**EHD3 EH domain containing 3 in Canis lupus**

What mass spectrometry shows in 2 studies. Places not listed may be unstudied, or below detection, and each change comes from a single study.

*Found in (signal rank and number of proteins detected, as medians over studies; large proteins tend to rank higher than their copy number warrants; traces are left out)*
  endothelial colony-forming cells: no. 3000 of 7200 (1 study)

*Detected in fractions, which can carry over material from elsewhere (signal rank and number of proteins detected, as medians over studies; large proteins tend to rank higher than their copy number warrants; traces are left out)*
  jejunum, mucus: no. 710 of 3500 (1 study)
  duodenum, mucus: no. 730 of 3300 (1 study)